Dolichyl-diphosphooligosaccharide--protein glycosyltransferase subunit 1 (rpn1) in Danio rerio

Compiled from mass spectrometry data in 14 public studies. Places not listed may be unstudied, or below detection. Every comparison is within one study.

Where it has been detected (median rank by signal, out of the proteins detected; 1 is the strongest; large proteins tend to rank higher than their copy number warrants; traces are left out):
* PAC2 cells | #310 of 6400 (1 study)
* larva | #330 of 3700 (2 studies, 180 to 480)
* sperm | #390 of 4700 (1 study)
* liver | #360 of 3000 (2 studies, 240 to 480)
* atrium | #520 of 5300 (1 study)
* larval trunk | #570 of 5700 (1 study)
* ventricle | #640 of 5000 (1 study)
* testis | #380 of 1100 (1 study)
* eye | #760 of 2700 (1 study)
* gastrointestinal tract | #630 of 1700 (1 study)
* endothelial cells | #680 of 2000 (1 study)
* embryo | #720 of 1500 (1 study)
* heart | #750 of 1200 (1 study)

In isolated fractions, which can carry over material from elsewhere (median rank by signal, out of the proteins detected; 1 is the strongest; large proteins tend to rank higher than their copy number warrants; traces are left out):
* skeletal muscle, mitochondria | #210 of 1100 (1 study)